Title: Lrsam1 (Leucine rich repeat and sterile alpha motif containing 1), Rattus norvegicus

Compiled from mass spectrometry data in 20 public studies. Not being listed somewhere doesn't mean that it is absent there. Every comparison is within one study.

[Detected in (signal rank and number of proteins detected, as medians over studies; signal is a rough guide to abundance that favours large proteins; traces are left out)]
- plantaris muscle  #340 of 1100 (1 study)
- cultured neuronal cells  #850 of 6300 (1 study)
- spinal cord  #1500 of 6700 (2 studies, 820 to 2200)
- neurointermediate lobe of pituitary  #2100 of 7400 (2 studies, 2000 to 2300)
- right ventricle  #1900 of 5300 (1 study)
- left ventricle  #2100 of 5400 (1 study)
- trigeminal ganglion  #2100 of 4800 (1 study)
- right atrium  #2300 of 5700 (1 study)
- left atrium  #2300 of 5600 (1 study)
- cerebellar white matter  #2800 of 4900 (1 study)
- medial amygdala  #2900 of 4500 (1 study)
- frontal cortex  #3600 of 6700 (1 study)
- heart  #3600 of 6700 (1 study)
- hippocampus  #3700 of 6800 (4 studies, 2200 to 4300)
- INS-1E cells  #6600 of 10000 (1 study)

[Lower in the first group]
- cerebral arteries of spontaneously hypertensive rats vs cerebral arteries of Wistar Kyoto rats | spontaneously hypertensive vs normotensive Wistar Kyoto rats at 30 weeks | quantified only in WKY 30 weeks (n=4)
- frontal cortex of 40-week-old rats | spontaneously hypertensive vs Wistar Kyoto rats, both 40 weeks old | quantified only in WKY 40 wk (n=4)
- rat INS-1E insulinoma cells | thapsigargin 200 nM (16 h) vs untreated | 1.3-fold (n=2)
- rat INS-1E insulinoma cells | thapsigargin 200 nM (24 h) vs untreated | 1.4-fold (n=2)

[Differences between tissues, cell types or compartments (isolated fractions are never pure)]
- Rattus norvegicus INS-1E cells | cytoplasm vs total lysate | 1.9-fold higher (n=3)